Title: Trypanosoma cruzi TCDM_03948 Pyruvate dehydrogenase E1 component subunit beta

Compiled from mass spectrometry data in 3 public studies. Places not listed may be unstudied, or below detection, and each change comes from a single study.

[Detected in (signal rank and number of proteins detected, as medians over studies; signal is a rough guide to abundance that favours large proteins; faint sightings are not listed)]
• cultured cells — rank 180 of 3200 (3 studies, 110 to 410)
• cultured cells — rank 190 of 1900 (1 study)
• cultured cells (Trypanosoma cruzi with Rattus norvegicus) — rank 270 of 3100 (1 study)

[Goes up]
• metacyclic trypomastigotes vs epimastigotes, in Trypanosoma cruzi Sylvio X10 metacyclic trypomastigotes purified from culture vs Trypanosoma cruzi Sylvio X10 epimastigotes from axenic culture: 1.5× (n=4)
• amastigotes vs epimastigotes, in Trypanosoma cruzi Sylvio X10 amastigotes purified from infected H9-C2 cardiomyocyte cultures vs Trypanosoma cruzi Sylvio X10 epimastigotes from axenic culture: 1.5× (n=4)